**Caenorhabditis elegans pqn-24 – Prion-like-(Q/N-rich)-domain-bearing protein [O01876]**

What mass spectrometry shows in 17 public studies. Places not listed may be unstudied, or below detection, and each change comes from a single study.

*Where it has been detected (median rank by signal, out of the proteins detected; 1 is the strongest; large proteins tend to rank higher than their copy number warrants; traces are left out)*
- adult worm — #400 of 1900 (1 study)
- young adult — #2200 of 5400 (1 study)
- dauer larva — #1800 of 3100 (1 study)
- whole body — #2600 of 5100 (4 studies, 1600 to 3200)
- whole organism — #2400 of 4100 (6 studies, 280 to 3200)
- whole animal — #3100 of 5000 (3 studies, 2200 to 3600)

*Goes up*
- adult day 10 vs adult day 1 — single whole adult Caenorhabditis elegans worms — 5.9× (n=10)
- adult day 5 vs adult day 1 — single whole adult Caenorhabditis elegans worms — 5.1× (n=11)
- UV-B (60 mJ/cm2, 6 h) vs mock treatment — whole L1 larvae of Caenorhabditis elegans (wild type N2) — 1.8× (n=5)
- day 5 vs day 1 of adulthood, wild type — whole adult C. elegans worms — 1.7× (n=4)
- day 15 vs day 1 of adulthood, wild type — whole adult C. elegans worms — 2.1× (n=4)

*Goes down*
- mobility class C vs mobility class A — single whole aged Caenorhabditis elegans worms — 4.2× (n=10)
- mobility class C vs mobility class B — single whole aged Caenorhabditis elegans worms — 5.2× (n=10)
- added Sip1 vs no added chaperone — insoluble fraction of lysate from non-synchronized hsp-17 deletion Caenorhabditis elegans heated at 37 °C — 2.1× (n=4)
- cisplatin (300 ug/ml, 6 h) vs untreated, in sek-1 mutants — 1-day-old adult Caenorhabditis elegans sek-1 mutant worms — 2.4× (n=4)